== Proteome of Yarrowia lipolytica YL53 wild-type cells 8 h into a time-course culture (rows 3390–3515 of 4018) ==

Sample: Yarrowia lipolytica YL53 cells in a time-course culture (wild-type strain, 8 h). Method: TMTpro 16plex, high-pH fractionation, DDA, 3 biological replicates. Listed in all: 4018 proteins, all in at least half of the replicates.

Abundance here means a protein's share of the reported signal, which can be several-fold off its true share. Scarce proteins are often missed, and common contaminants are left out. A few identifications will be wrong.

3390. YALI_CBS10739_F007000.1 Note:Similar to CHIP E3 ubiquitin-protein ligase CHIP (Arabidopsis thaliana)	21 ppm
3391. YALI_CBS10739_F004620.1 Note:Similar to xks1 Xylulose kinase (Schizosaccharomyces pombe (strain 972 / ATCC 24843))	21 ppm
3392. YALI_CBS10739_C010070.1 Note:Protein of unknown function	21 ppm
3393. YALI_CBS10739_A006540.1 Note:Protein of unknown function	21 ppm
3394. YALI_CBS10739_E010150.1 Note:Similar to UPF2 Regulator of nonsense transcripts UPF2 (Arabidopsis thaliana)	21 ppm
3395. RRT14 Note:Protein of unknown function	21 ppm
3396. YALI_CBS10739_F007470.1 Note:Similar to Eif4e2 Eukaryotic translation initiation factor 4E type 2 (Mus musculus)	21 ppm
3397. YALI_CBS10739_F001960.1 Note:Similar to chiB1 Endochitinase B1 (Aspergillus fumigatus)	21 ppm
3398. YALI_CBS10739_B005920.1 Note:Similar to ASG1 Activator of stress genes 1 (Saccharomyces cerevisiae (strain ATCC 204508 / S288c))	21 ppm
3399. YALI_CBS10739_D007600.1 Note:Similar to LAS1 Protein LAS1 (Saccharomyces cerevisiae (strain ATCC 204508 / S288c))	21 ppm
3400. YALI_CBS10739_C003210.1 Note:Protein of unknown function	21 ppm
3401. YALI_CBS10739_A005940.1 Note:Similar to meh Mesaconyl-C(4)-CoA hydratase (Chloroflexus aurantiacus (strain ATCC 29366 / DSM 635 / J-10-fl))	21 ppm
3402. YALI_CBS10739_D006410.1 Note:Protein of unknown function	21 ppm
3403. YALI_CBS10739_F004120.1 Note:Similar to vps34 Phosphatidylinositol 3-kinase vps34 (Schizosaccharomyces pombe (strain 972 / ATCC 24843))	21 ppm
3404. YALI_CBS10739_A000470.1 Note:Similar to acmB Methyl acetate hydrolase (Gordonia sp. (strain TY-5))	21 ppm
3405. YALI_CBS10739_A005420.1 Note:Similar to SPBC216.01c Uncharacterized protein C216.01c (Schizosaccharomyces pombe (strain 972 / ATCC 24843))	21 ppm
3406. HSV2 Note:Similar to HSV2 SVP1-like protein 2 (Yarrowia lipolytica (strain CLIB 122 / E 150))	21 ppm
3407. YALI_CBS10739_E008650.1 Note:Protein of unknown function	21 ppm
3408. YALI_CBS10739_B004320.1 Note:Similar to fsa6 Fusarisetin A cluster transcription factor fsa6 (Fusarium sp. (strain FN080326))	21 ppm
3409. YALI_CBS10739_E013550.1 Note:Similar to chmp6-a Charged multivesicular body protein 6-A (Xenopus laevis)	21 ppm
3410. YALI_CBS10739_E006170.1 Note:Similar to SRB7 Mediator of RNA polymerase II transcription subunit 21 (Yarrowia lipolytica (strain CLIB 122 / E 150))	21 ppm
3411. YALI_CBS10739_E013300.1 Note:Similar to RAD3 General transcription and DNA repair factor IIH helicase subunit XPD/RAD3 (Saccharomyces cerevisiae (strain ATCC 204508 / S288c))	21 ppm
3412. YALI_CBS10739_E004870.1 Note:Protein of unknown function	21 ppm
3413. YALI_CBS10739_F001460.1 Note:Protein of unknown function	21 ppm
3414. RSA3 Note:Similar to RSA3 Ribosome assembly protein 3 (Yarrowia lipolytica (strain CLIB 122 / E 150))	21 ppm
3415. YALI_CBS10739_E001610.1 Note:Protein of unknown function	21 ppm
3416. YALI_CBS10739_F007850.1 Note:Similar to psc3 Cohesin subunit psc3 (Schizosaccharomyces pombe (strain 972 / ATCC 24843))	21 ppm
3417. YALI_CBS10739_D008990.1 Note:Similar to ptc1 Protein phosphatase 2C homolog 1 (Aspergillus flavus (strain ATCC 200026 / FGSC A1120 / IAM 13836 / NRRL 3357 / JCM 12722 / SRRC 167))	21 ppm
3418. YALI_CBS10739_E004100.1 Note:Similar to prp2 Splicing factor U2AF 59 kDa subunit (Schizosaccharomyces pombe (strain 972 / ATCC 24843))	21 ppm
3419. YALI_CBS10739_E008670.1 Note:Similar to SCW11 Probable family 17 glucosidase SCW11 (Saccharomyces cerevisiae (strain ATCC 204508 / S288c))	21 ppm
3420. YALI_CBS10739_C004000.1 Note:Protein of unknown function	21 ppm
3421. YALI_CBS10739_C000640.1 Note:Similar to STUB1 E3 ubiquitin-protein ligase CHIP (Gallus gallus)	21 ppm
3422. YALI_CBS10739_F008060.1 Note:Protein of unknown function	21 ppm
3423. YALI_CBS10739_B006110.1 Note:Similar to ELP2 Elongator complex protein 2 (Saccharomyces cerevisiae (strain ATCC 204508 / S288c))	21 ppm
3424. YALI_CBS10739_C007210.1	21 ppm
3425. YALI_CBS10739_B003750.1 Note:Similar to GIT2 Glycerophosphodiester transporter GIT2 (Candida albicans (strain SC5314 / ATCC MYA-2876))	21 ppm
3426. YALI_CBS10739_C011250.1 Note:Similar to Large ribosomal subunit protein P1 (Penicillium crustosum)	21 ppm
3427. YALI_CBS10739_D006830.1 Note:Similar to UBE3A Ubiquitin-protein ligase E3A (Homo sapiens)	20 ppm
3428. YALI_CBS10739_C011700.1 Note:Similar to RTG2 Retrograde regulation protein 2 (Saccharomyces cerevisiae (strain ATCC 204508 / S288c))	20 ppm
3429. PSD2 Note:Similar to PSD2 Phosphatidylserine decarboxylase proenzyme 2 (Candida albicans (strain SC5314 / ATCC MYA-2876))	20 ppm
3430. YALI_CBS10739_D004610.1 Note:Similar to vps53 Vacuolar protein sorting-associated protein 53 (Schizosaccharomyces pombe (strain 972 / ATCC 24843))	20 ppm
3431. YALI_CBS10739_A006140.1 Note:Similar to SPAC694.03 Putative nicotinamide mononucleotide adenylyltransferase (Schizosaccharomyces pombe (strain 972 / ATCC 24843))	20 ppm
3432. YALI_CBS10739_F003740.1 Note:Similar to cnd3 Condensin complex subunit 3 (Schizosaccharomyces pombe (strain 972 / ATCC 24843))	20 ppm
3433. YALI_CBS10739_F001850.1 Note:Protein of unknown function	20 ppm
3434. YALI_CBS10739_C008310.1 Note:Similar to KDM5C Lysine-specific demethylase 5C (Canis lupus familiaris)	20 ppm
3435. YALI_CBS10739_E011040.1 Note:Similar to RKR1 E3 ubiquitin-protein ligase listerin (Saccharomyces cerevisiae (strain ATCC 204508 / S288c))	20 ppm
3436. YALI_CBS10739_E015820.1 Note:Protein of unknown function	20 ppm
3437. YALI_CBS10739_E006660.1 Note:Similar to steA Transcription factor steA (Emericella nidulans (strain FGSC A4 / ATCC 38163 / CBS 112.46 / NRRL 194 / M139))	20 ppm
3438. YALI_CBS10739_F008960.1 Note:Similar to SPAC10F6.04 RCC1 repeat-containing protein C10F6.04 (Schizosaccharomyces pombe (strain 972 / ATCC 24843))	20 ppm
3439. YALI_CBS10739_E013070.1 Note:Similar to SPBC1604.06c Uncharacterized protein C1604.06c (Schizosaccharomyces pombe (strain 972 / ATCC 24843))	20 ppm
3440. YALI_CBS10739_D011300.1 Note:Similar to YNL011C Uncharacterized protein YNL011C (Saccharomyces cerevisiae (strain ATCC 204508 / S288c))	20 ppm
3441. YALI_CBS10739_B005900.1 Note:Similar to VPS8 Vacuolar protein sorting-associated protein 8 (Saccharomyces cerevisiae (strain ATCC 204508 / S288c))	20 ppm
3442. YALI_CBS10739_B000270.1 Note:Protein of unknown function	20 ppm
3443. YALI_CBS10739_B002400.1 Note:Similar to DFR1 Dihydrofolate reductase (Candida albicans)	20 ppm
3444. YALI_CBS10739_C007020.1 Note:Similar to ARG82 Inositol polyphosphate multikinase (Saccharomyces cerevisiae (strain ATCC 204508 / S288c))	20 ppm
3445. YALI_CBS10739_E004190.1 Note:Similar to RDS2 Regulator of drug sensitivity 2 (Saccharomyces cerevisiae (strain ATCC 204508 / S288c))	20 ppm
3446. YALI_CBS10739_E010750.1 Note:Similar to YDR338C Uncharacterized transporter YDR338C (Saccharomyces cerevisiae (strain ATCC 204508 / S288c))	20 ppm
3447. YALI_CBS10739_F001190.1 Note:Similar to YBR096W Probable thioesterase YBR096W (Saccharomyces cerevisiae (strain ATCC 204508 / S288c))	20 ppm
3448. YALI_CBS10739_B005100.1 Note:Protein of unknown function	20 ppm
3449. YALI_CBS10739_C006620.1 Note:Similar to Trappc1 Trafficking protein particle complex subunit 1 (Mus musculus)	20 ppm
3450. YALI_CBS10739_D009260.1 Note:Protein of unknown function	20 ppm, detected in 2 of 3
3451. YALI_CBS10739_C012060.1 Note:Similar to bub1 Spindle assembly checkpoint serine/threonine-protein kinase bub1 (Schizosaccharomyces pombe (strain 972 / ATCC 24843))	20 ppm
3452. YALI_CBS10739_E003080.1 Note:Similar to mip1 Target of rapamycin complex 1 subunit mip1 (Schizosaccharomyces pombe (strain 972 / ATCC 24843))	20 ppm
3453. YALI_CBS10739_B003740.1 Note:Similar to GIT4 Glycerophosphocholine permease GIT4 (Candida albicans (strain SC5314 / ATCC MYA-2876))	20 ppm
3454. YALI_CBS10739_E010990.1 Note:Similar to REX2 Oligoribonuclease, mitochondrial (Saccharomyces cerevisiae (strain ATCC 204508 / S288c))	20 ppm
3455. YALI_CBS10739_F002990.1 Note:Similar to FMT1 Methionyl-tRNA formyltransferase, mitochondrial (Saccharomyces cerevisiae (strain ATCC 204508 / S288c))	20 ppm
3456. YALI_CBS10739_F000030.1 Note:Similar to PSH1 RING finger protein PSH1 (Saccharomyces cerevisiae (strain ATCC 204508 / S288c))	20 ppm
3457. NUF2 Note:Similar to NUF2 Probable kinetochore protein NUF2 (Yarrowia lipolytica (strain CLIB 122 / E 150))	20 ppm
3458. YALI_CBS10739_A004800.1 Note:Similar to SPC25 Probable kinetochore protein SPC25 (Yarrowia lipolytica (strain CLIB 122 / E 150))	20 ppm
3459. YALI_CBS10739_F003360.1 Note:Protein of unknown function	20 ppm
3460. YALI_CBS10739_E005000.1 Note:Similar to MAK32 Protein MAK32 (Saccharomyces cerevisiae (strain ATCC 204508 / S288c))	20 ppm
3461. YALI_CBS10739_F006800.1 Note:Protein of unknown function	20 ppm
3462. YALI_CBS10739_E000860.1 Note:Similar to MTG1 Mitochondrial GTPase 1 (Saccharomyces cerevisiae (strain ATCC 204508 / S288c))	20 ppm
3463. YALI_CBS10739_D002410.1 Note:Similar to SPAC19A8.06 Uncharacterized oxidoreductase C19A8.06 (Schizosaccharomyces pombe (strain 972 / ATCC 24843))	19 ppm
3464. YALI_CBS10739_E016600.1 Note:Similar to GPC1 Glycerophosphocholine acyltransferase 1 (Saccharomyces cerevisiae (strain ATCC 204508 / S288c))	19 ppm
3465. YALI_CBS10739_C002620.1 Note:Similar to SLC28A3 Solute carrier family 28 member 3 (Eptatretus stoutii)	19 ppm
3466. YALI_CBS10739_F000400.1 Note:Similar to Scap Sterol regulatory element-binding protein cleavage-activating protein (Rattus norvegicus)	19 ppm
3467. PAN2 Note:Similar to PAN2 PAN2-PAN3 deadenylation complex catalytic subunit PAN2 (Yarrowia lipolytica (strain CLIB 122 / E 150))	19 ppm
3468. YALI_CBS10739_E016300.1 Note:Similar to MRM1 rRNA methyltransferase 1, mitochondrial (Saccharomyces cerevisiae (strain ATCC 204508 / S288c))	19 ppm
3469. YALI_CBS10739_B003410.1 Note:Protein of unknown function	19 ppm
3470. YALI_CBS10739_D009720.1 Note:Protein of unknown function	19 ppm
3471. YALI_CBS10739_B002570.1 Note:Similar to rho2 GTP-binding protein rho2 (Schizosaccharomyces pombe (strain 972 / ATCC 24843))	19 ppm
3472. YALI_CBS10739_F001810.1 Note:Similar to Vps33a Vacuolar protein sorting-associated protein 33A (Rattus norvegicus)	19 ppm
3473. YALI_CBS10739_E008590.1 Note:Protein of unknown function	19 ppm
3474. YALI_CBS10739_C007590.1 Note:Similar to ELP3 Elongator complex protein 3 (Saccharomyces cerevisiae (strain ATCC 204508 / S288c))	19 ppm
3475. YALI_CBS10739_E011470.1 Note:Similar to PRPF4 U4/U6 small nuclear ribonucleoprotein Prp4 (Bos taurus)	19 ppm
3476. YALI_CBS10739_A004330.1 Note:Protein of unknown function	19 ppm
3477. YALI_CBS10739_D001740.1 Note:Similar to KIN28 Serine/threonine-protein kinase KIN28 (Saccharomyces cerevisiae (strain ATCC 204508 / S288c))	19 ppm
3478. YALI_CBS10739_E014470.1 Note:Similar to its3 Phosphatidylinositol 4-phosphate 5-kinase its3 (Schizosaccharomyces pombe (strain 972 / ATCC 24843))	19 ppm
3479. YALI_CBS10739_C002220.1 Note:Similar to SPBC1773.03c Uncharacterized aminotransferase C1771.03c (Schizosaccharomyces pombe (strain 972 / ATCC 24843))	19 ppm
3480. PPN1 Note:Similar to PPN1 Endopolyphosphatase (Yarrowia lipolytica (strain CLIB 122 / E 150))	19 ppm
3481. YALI_CBS10739_D002890.1 Note:Similar to PRR1 Serine/threonine-protein kinase PRR1 (Saccharomyces cerevisiae (strain ATCC 204508 / S288c))	19 ppm
3482. YALI_CBS10739_C011070.1 Note:Similar to RBD2 Rhomboid-type serine protease 2 (Yarrowia lipolytica (strain CLIB 122 / E 150))	19 ppm
3483. YALI_CBS10739_E005460.1 Note:Similar to UMP1 Proteasome maturation factor UMP1 (Saccharomyces cerevisiae (strain ATCC 204508 / S288c))	19 ppm
3484. YALI_CBS10739_E014970.1 Note:Similar to SMC2 Structural maintenance of chromosomes protein 2 (Saccharomyces cerevisiae (strain ATCC 204508 / S288c))	19 ppm
3485. YALI_CBS10739_F003810.1 Note:Similar to BCK1 Serine/threonine-protein kinase BCK1/SLK1/SSP31 (Saccharomyces cerevisiae (strain ATCC 204508 / S288c))	19 ppm
3486. YALI_CBS10739_E002050.1 Note:Protein of unknown function	19 ppm
3487. YALI_CBS10739_D004500.1 Note:Similar to TRM3 tRNA (guanosine(18)-2'-O)-methyltransferase (Saccharomyces cerevisiae (strain ATCC 204508 / S288c))	19 ppm
3488. YALI_CBS10739_D001100.1 Note:Similar to RSE1 Pre-mRNA-splicing factor RSE1 (Yarrowia lipolytica (strain CLIB 122 / E 150))	19 ppm
3489. YALI_CBS10739_B006420.1 Note:Similar to AQR RNA helicase aquarius (Homo sapiens)	19 ppm
3490. YALI_CBS10739_D003530.1 Note:Similar to SLU7 Pre-mRNA-splicing factor SLU7 (Yarrowia lipolytica (strain CLIB 122 / E 150))	19 ppm
3491. YALI_CBS10739_E013160.1 Note:Similar to REB1 DNA-binding protein REB1 (Kluyveromyces lactis (strain ATCC 8585 / CBS 2359 / DSM 70799 / NBRC 1267 / NRRL Y-1140 / WM37))	19 ppm
3492. YALI_CBS10739_E011910.1 Note:Similar to FAB1 1-phosphatidylinositol 3-phosphate 5-kinase FAB1 (Saccharomyces cerevisiae (strain ATCC 204508 / S288c))	19 ppm
3493. YALI_CBS10739_D009350.1 Note:Similar to BUR1 Serine/threonine-protein kinase BUR1 (Yarrowia lipolytica (strain CLIB 122 / E 150))	19 ppm
3494. YALI_CBS10739_E002080.1 Note:Protein of unknown function	19 ppm
3495. YALI_CBS10739_E013890.1 Note:Protein of unknown function	19 ppm
3496. YALI_CBS10739_E006400.1 Note:Similar to mcs4 Response regulator mcs4 (Schizosaccharomyces pombe (strain 972 / ATCC 24843))	19 ppm
3497. YALI_CBS10739_C000580.1 Note:Protein of unknown function	19 ppm
3498. YALI_CBS10739_F008850.1 Note:Protein of unknown function	18 ppm
3499. YALI_CBS10739_C007830.1 Note:Similar to ECM14 Inactive metallocarboxypeptidase ECM14 (Saccharomyces cerevisiae (strain ATCC 204508 / S288c))	18 ppm
3500. YALI_CBS10739_F004420.1 Note:Similar to mlo2 Protein mlo2 (Schizosaccharomyces pombe (strain 972 / ATCC 24843))	18 ppm
3501. YALI_CBS10739_D004810.1 Note:Similar to rpb7 DNA-directed RNA polymerase II subunit rpb7 (Schizosaccharomyces pombe (strain 972 / ATCC 24843))	18 ppm
3502. YALI_CBS10739_E009960.1 Note:Similar to SSU1 Sulfite efflux pump SSU1 (Arthroderma benhamiae (strain ATCC MYA-4681 / CBS 112371))	18 ppm
3503. YALI_CBS10739_D008610.1 Note:Similar to cnsP Alpha-ketoglutarate-dependent dioxygenase cnsP (Penicillium expansum)	18 ppm
3504. YALI_CBS10739_D007720.1 Note:Similar to tvp38 Golgi apparatus membrane protein tvp38 (Sclerotinia sclerotiorum (strain ATCC 18683 / 1980 / Ss-1))	18 ppm
3505. YALI_CBS10739_F000890.1 Note:Protein of unknown function	18 ppm
3506. YALI_CBS10739_E007980.1 Note:Similar to YNL035C Uncharacterized WD repeat-containing protein YNL035C (Saccharomyces cerevisiae (strain ATCC 204508 / S288c))	18 ppm
3507. YALI_CBS10739_D009080.1 Note:Similar to RPC11 DNA-directed RNA polymerase III subunit RPC10 (Saccharomyces cerevisiae (strain ATCC 204508 / S288c))	18 ppm
3508. YALI_CBS10739_A005720.1 Note:Similar to CWC27 Peptidyl-prolyl isomerase CWC27 (Yarrowia lipolytica (strain CLIB 122 / E 150))	18 ppm
3509. YALI_CBS10739_E007970.1 Note:Similar to bdp1 Transcription factor TFIIIB component B'' (Schizosaccharomyces pombe (strain 972 / ATCC 24843))	18 ppm
3510. GTF1 Note:Similar to GTF1 Glutamyl-tRNA(Gln) amidotransferase subunit F, mitochondrial (Yarrowia lipolytica (strain CLIB 122 / E 150))	18 ppm
3511. YALI_CBS10739_F008160.1 Note:Similar to Y53F4B.39 Beta-lactamase-like protein 2 homolog (Caenorhabditis elegans)	18 ppm
3512. YALI_CBS10739_E011730.1 Note:Similar to Tysnd1 Peroxisomal leader peptide-processing protease (Mus musculus)	18 ppm
3513. YALI_CBS10739_D007640.1 Note:Protein of unknown function	18 ppm
3514. YALI_CBS10739_D008890.1 Note:Similar to AVO2 Target of rapamycin complex 2 subunit AVO2 (Saccharomyces cerevisiae (strain ATCC 204508 / S288c))	18 ppm
3515. YALI_CBS10739_D003480.1 Note:Similar to CHO1 CDP-diacylglycerol--serine O-phosphatidyltransferase (Saccharomyces cerevisiae (strain ATCC 204508 / S288c))	18 ppm